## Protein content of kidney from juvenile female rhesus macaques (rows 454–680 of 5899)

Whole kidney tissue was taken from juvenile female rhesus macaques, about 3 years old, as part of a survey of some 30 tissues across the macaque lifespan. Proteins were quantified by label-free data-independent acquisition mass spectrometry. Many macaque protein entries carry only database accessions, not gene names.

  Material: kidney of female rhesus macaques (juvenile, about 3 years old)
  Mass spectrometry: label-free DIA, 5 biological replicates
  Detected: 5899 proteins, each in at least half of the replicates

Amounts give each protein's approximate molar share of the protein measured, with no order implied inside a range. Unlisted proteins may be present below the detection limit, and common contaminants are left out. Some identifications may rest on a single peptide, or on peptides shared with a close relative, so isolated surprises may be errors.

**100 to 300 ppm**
  A0A1D5Q193
  A0A1D5Q4D3
  A0A1D5Q5N4
  A0A1D5QD87
  A0A1D5QLC1
  A0A1D5QNT8
  A0A1D5QR02
  A0A1D5QRL3
  A0A1D5QT60
  A0A1D5QTJ0
  A0A1D5QV07
  A0A1D5QW32
  A0A1D5QWZ3
  A0A1D5QX99
  A0A1D5R005
  A0A1D5R2D6
  A0A1D5R456
  A0A1D5R4A9
  A0A1D5R8Z3
  A0A1D5R999
  A0A1D5RAX2
  A0A1D5REH6
  A0A1I7Q478
  ABHD10 Palmitoyl-protein thioesterase ABHD10, mitochondrial [H9F4F9]
  ACE Angiotensin-converting enzyme [A0A1D5R9B8]
  ACOT4 palmitoyl-CoA hydrolase [A0A1D5RFZ2]
  ACOX1 Acyl-coenzyme A oxidase [F7D4I7]
  ACSM3 medium-chain acyl-CoA ligase [F7APW8]
  ACSS1 Acetyl-coenzyme A synthetase [H9G0U1]
  ACTR3 Actin-related protein 3 [H9FNE9]
  ADD1 Alpha-adducin [F7HMM7]
  ADD3 Gamma-adducin isoform b [H9EUT6]
  ALDH3A2 Aldehyde dehydrogenase [F7C1B5]
  ALDH8A1 2-aminomuconic semialdehyde dehydrogenase [G7MQB3]
  AMBP Protein AMBP [F6UQI4]
  ANP32A Acidic leucine-rich nuclear phosphoprotein 32 family member [G7MY28]
  ANXA11 Annexin [F7G8I3]
  ANXA4 Annexin [A0A1D5R5Q6]
  ANXA7 Annexin [F6SLV6]
  APOA1BP NAD(P)H-hydrate epimerase [H9EWP4]
  APOA2 Apolipoprotein A-II [F6SD23]
  ARPC4 Actin-related protein 2/3 complex subunit 4 [F7GWC3]
  ASRGL1 Isoaspartyl peptidase/L-asparaginase [F6SYY2]
  ATP6V0A1 V-type proton ATPase subunit a [F7FMM0]
  ATP6V1E1 ATPase H+ transporting V1 subunit E1 [A0A1D5Q5L0]
  ATP8 ATP synthase complex subunit 8 [A0A088CE98]
  BCAT2 Branched-chain-amino-acid aminotransferase [F6ZG15]
  BCKDHB 3-methyl-2-oxobutanoate dehydrogenase (2-methylpropanoyl-transferring) [F6QJG4]
  BLVRA Biliverdin reductase A [F7H4J1]
  CALM1 EF-hand calcium-binding domain-containing protein 11 [F7EDG8]
  CAPZB F-actin-capping protein subunit beta [H9EPH4]
  CASC4 Protein GOLM2 [H9FPH5]
  CDC42 Cell division control protein 42 homolog [F7FVX9]
  CKB Creatine kinase B-type [A0A1D5RHN0]
  CMPK1 UMP-CMP kinase [F7DMM9]
  CNOT3 CCR4-NOT transcription complex subunit 3 [A0A1D5R6S1]
  COL4A3 Collagen type IV alpha 3 chain [F6ZKG7]
  COMT Catechol O-methyltransferase [F6QFW9]
  CORO1B Coronin [G7NBX7]
  COTL1 Coactosin-like protein [F7F1L7]
  COX7C Cytochrome c oxidase subunit 7C, mitochondrial [A0A1D5QG74]
  CPT2 Carnitine O-palmitoyltransferase 2, mitochondrial [F6SJN6]
  CRYZ Quinone oxidoreductase [H9FQ79]
  CSTB Cystatin-B [F7DLR1]
  CYP2C74 Cytochrome P450 CYP2C74 [Q6GUQ7]
  CYP4F8 Cytochrome P450 family 4 subfamily F member 8 [F7G1Q8]
  DARS1 Aspartate--tRNA ligase, cytoplasmic [G7NB00]
  DECR2 Peroxisomal 2,4-dienoyl-CoA reductase [(3E)-enoyl-CoA-producing] [F6WJI8]
  DNM1L Dynamin-1-like protein [F7GI57]
  DYRK4 Dual specificity tyrosine-phosphorylation-regulated kinase 4 [F7FUU9]
  ECI2 Delta(3)-Delta(2)-enoyl-CoA isomerase [F7HIZ2]
  EGK_01867 Laminin subunit gamma-1 [G7MF40]
  EGK_03108 NADH dehydrogenase [ubiquinone] 1 alpha subcomplex subunit 6 [G7N433]
  EGK_03116 NADH-cytochrome b5 reductase [G7N440]
  EGK_04259 Cytochrome c oxidase subunit [G7N5T5]
  EGK_04825 Aspartyl aminopeptidase [G7N900]
  EGK_06100 Scaffold-attachment factor A2 [G7NCS8]
  EGK_06529 Tripeptidyl-peptidase 1 [G7NE04]
  EGK_06790 DUF1907 domain-containing protein [G7NBH9]
  EGK_08060 Mitochondrial 2-oxoglutarate/malate carrier protein [G7NI38]
  EGK_10578 Delta(3,5)-Delta(2,4)-dienoyl-CoA isomerase, mitochondrial [G7NNJ2]
  EGK_12727 Sodium/glucose cotransporter 2 [G7NQZ5]
  EGK_13649 Argininosuccinate lyase [G7MP38]
  EGK_14701 RNA helicase [G7MRH9]
  EGK_14778 Small ribosomal subunit protein uS13 [G7MRP7]
  EGK_15839 UDP-glucuronosyltransferase [G7MT72]
  EGK_18625 Ig-like domain-containing protein [G7MWV9]
  EGK_18628 Ig-like domain-containing protein [G7MWW2]
  EGK_18824 Glutathione reductase [G7N0U3]
  EGK_21256 Major facilitator superfamily (MFS) profile domain-containing protein [G8F1G6]
  EHD4 EH domain containing 4 [F7HAE5]
  EIF5A Eukaryotic translation initiation factor 5A [A0A1D5Q0G5]
  ELOA Large ribosomal subunit protein uL5 [A0A1D5Q6E7]
  ENPEP Aminopeptidase [F7GTW9]
  EPB41L3 Erythrocyte membrane protein band 4.1 like 3 [A0A1D5Q5C5]
  ERLIN2 Erlin [F6R5W0]
  ETFDH Electron transfer flavoprotein-ubiquinone oxidoreductase [F6TD22]
  F6QAX2 Tubulin beta chain
  F6SAK8
  F6V4I5
  F6XFK1
  F6Y7M3
  F7AUM4
  F7AXN5
  F7B9T3
  F7BA07
  F7BSH9
  F7CSP8
  F7CWR5
  F7F1P8
  F7FGC5
  F7G7E5
  F7HQL2
  FADS2 Acyl-CoA 6-desaturase [F6YUF6]
  FAHD2A Fumarylacetoacetate hydrolase domain containing 2A [H9FV51]
  FAU FAU ubiquitin like and ribosomal protein S30 fusion [F6ZWF5]
  FGB Fibrinogen beta chain [F6UZ87]
  FIS1 Claudin [F7CD22]
  FMO1 Dimethylaniline monooxygenase [N-oxide-forming] [F7C4Q9]
  G7MTQ3
  GCDH Glutaryl-CoA dehydrogenase, mitochondrial [F7F1J7]
  GDI2 Rab GDP dissociation inhibitor [F6XQP2]
  GGT1 Gamma-glutamyltransferase 1 [H9H2T4]
  GLS glutaminase [H9ESE7]
  GNAI2 Guanine nucleotide-binding protein G(i) subunit alpha-2 [H9FAQ5]
  GNB2 Guanine nucleotide-binding protein G(I)/G(S)/G(T) subunit beta-2 [H9FT58]
  GPX4 Glutathione peroxidase [A0A1D5Q3A0]
  GRHPR Glyoxylate reductase/hydroxypyruvate reductase [H9G201]
  GSN Gelsolin [F7HP21]
  GSTM5 Glutathione S-transferase [F7HNH7]
  GSTO1 Glutathione S-transferase omega [F6SPY0]
  GSTZ1 Maleylacetoacetate isomerase [F6PW84]
  H2AZ1 Histone H2A [F7GXJ5]
  HAGH Hydroxyacylglutathione hydrolase, mitochondrial [A0A1D5QTM2]
  HBQ1 Hemoglobin subunit theta 1 [A0A140TAV0]
  HINT2 Histidine triad nucleotide binding protein 2 [F7GRL0]
  HMGCS2 Hydroxymethylglutaryl-CoA synthase [A0A1D5QMU4]
  HNRNPM Heterogeneous nuclear ribonucleoprotein M [F6ZI22]
  HNRNPU Heterogeneous nuclear ribonucleoprotein U [F6R0Z9]
  HRG Histidine-rich glycoprotein [F6ZZL9]
  HSDL2 Hydroxysteroid dehydrogenase-like protein 2 [G7NEH8]
  HSPCA Heat shock 90kDa protein 1, alpha [Q3YAP6]
  I2CYD2
  I2CYY2
  IMMT MICOS complex subunit MIC60 [I0FNS9]
  IMPA1 Inositol-1-monophosphatase [A0A1D5R7P5]
  ITGB1 Integrin beta [F7EUS3]
  KATNAL2 Katanin p60 ATPase-containing subunit A-like 2 [F7DD56]
  KCNS3 Delayed-rectifier potassium channel regulatory subunit KCNS3 [F7HGM9]
  KRT19 Keratin, type I cytoskeletal 19 [F7A635]
  LMNB2 Lamin-B2 [F6R7X5]
  LOC706087 40S ribosomal protein S12 [F7HDP3]
  LRPPRC Leucine-rich PPR motif-containing protein, mitochondrial [H9FNG0]
  LYPLA1 Acyl-protein thioesterase 1 [A0A1D5Q5J5]
  MACROH2A1 MacroH2A.1 histone [F7BA25]
  MAL2 Mal, T cell differentiation protein 2 [F6ZLH9]
  MAOA Amine oxidase [F7D3I3]
  MAT2A S-adenosylmethionine synthase [H9FUH5]
  MCCC1 Methylcrotonoyl-CoA carboxylase subunit alpha, mitochondrial [H9FXC7]
  MGST2 Microsomal glutathione S-transferase 2 [F6RJ20]
  MLH3 MutL homolog 3 [F7H1T6]
  MSN Moesin [F6RKW0]
  MYH10 Myosin-10 [A0A1D5QLL7]
  MYH14 Myosin heavy chain 14 [F7BS31]
  MYL9 Myosin light chain 9 [G7N4X7]
  NAT8 N-acetyltransferase 8 (putative) [A0A1D5RDA4]
  NCL Nucleolin [H9H3Z4]
  ND3 NADH-ubiquinone oxidoreductase chain 3 [A0A088CEX5]
  NDUFA11 NADH dehydrogenase [ubiquinone] 1 alpha subcomplex subunit 11 [H9EXV7]
  NDUFA12 NADH dehydrogenase [ubiquinone] 1 alpha subcomplex subunit 12 [A0A1D5R6K9]
  NDUFA5 NADH dehydrogenase [ubiquinone] 1 alpha subcomplex subunit 5 [I0FJB7]
  NDUFB4 NADH dehydrogenase [ubiquinone] 1 beta subcomplex subunit 4 [F7GV51]
  NDUFS2 NADH dehydrogenase [ubiquinone] iron-sulfur protein 2, mitochondrial [H9FMK6]
  NID1 Nidogen-1 [F7DF16]
  OGN Mimecan [F6TE11]
  OPLAH 5-oxoprolinase [H9EVC4]
  P4HB Protein disulfide-isomerase [H9FV20]
  PAH Phenylalanine-4-hydroxylase [A0A1D5QG49]
  PCBP2 Poly(rC) binding protein 2 [F7HME5]
  PDCD6IP Programmed cell death 6-interacting protein [H9Z3W8]
  PEPD Xaa-Pro dipeptidase [G7NLG9]
  PGD 6-phosphogluconate dehydrogenase, decarboxylating [F7GIV7]
  PGLS 6-phosphogluconolactonase [H9FSJ0]
  PGRMC2 Membrane-associated progesterone receptor component 2 [H9F5N4]
  PIPOX Peroxisomal sarcosine oxidase [F6XXQ3]
  PPA2 Inorganic pyrophosphatase [F6PNA5]
  PPIB Peptidyl-prolyl cis-trans isomerase [F7HFK5]
  PPIF Peptidyl-prolyl cis-trans isomerase [F7EJE1]
  PPP2CB Serine/threonine-protein phosphatase [F7HSM1]
  PRR12 Proline rich 12 [A0A1D5R9C1]
  PSMA1 Proteasome subunit alpha type [F6XNK5]
  PYCR3 Elongation factor 1-delta [F7GRR3]
  QPRT Nicotinate-nucleotide pyrophosphorylase [carboxylating] [A0A1D5RE81]
  RAB5C small monomeric GTPase [A0A1D5QW07]
  RBBP9 Serine hydrolase RBBP9 [A0A1D5QWQ3]
  RGN Regucalcin [F7CQV0]
  RNASE6 Ribonuclease K6 [F7G6N3]
  RPN1 Dolichyl-diphosphooligosaccharide--protein glycosyltransferase subunit 1 [F7HFE5]
  RPS13 Small ribosomal subunit protein uS15 [F6Y9M4]
  RPS3 Small ribosomal subunit protein uS3 [F7A782]
  RTN4 Reticulon [F6UZQ6]
  SCP2 Sterol carrier protein 2 [A0A1D5QEZ7]
  SFPQ Splicing factor proline and glutamine rich [F6SSM0]
  SFXN2 Sidoreflexin [F7FUJ4]
  SFXN3 Sidoreflexin [A0A1D5REG7]
  SLC12A1 Solute carrier family 12 member 1 [A0A1D5Q170]
  SLC22A6 Solute carrier family 22 member 6 [F7GJJ2]
  SLC22A8 Solute carrier family 22 member 8 [F7GJL4]
  SLC27A2 long-chain-fatty-acid--CoA ligase [F7G4F8]
  SMCHD1 Structural maintenance of chromosomes flexible hinge domain-containing protein 1 [H9FRZ8]
  SNX3 Sorting nexin-3 [F6W8H1]
  SNX5 Sorting nexin [F7AE06]
  SPATA31D1 SPATA31 subfamily D member 1 [A0A1D5QLA6]
  SRI Sorcin [A0A1D5Q407]
  SRSF1 Serine/arginine-rich splicing factor 1 [F6R520]
  TCP1 T-complex protein 1 subunit alpha [F6T4X7]
  TIMM13 Mitochondrial import inner membrane translocase subunit [F6R7Z6]
  TLN1 Talin 1 [F7HL22]
  TPM1 Tropomyosin 1 [F7GV61]
  TPM3 Tropomyosin 3 [A0A1D5QKL3]
  TUBA4A Tubulin alpha chain [F6QRE8]
  TXN Thioredoxin [F6RHG3]
  UGDH UDP-glucose 6-dehydrogenase [A0A1D5Q620]
  WDR1 WD repeat-containing protein 1 [A0A1D5QSK0]
  XPNPEP2 Xaa-Pro aminopeptidase 2 [A0A1D5RFF9]
  XRCC6 X-ray repair cross-complementing protein 6 [H9ET71]
  YWHAE 14-3-3 protein epsilon [A0A1D5Q9M4]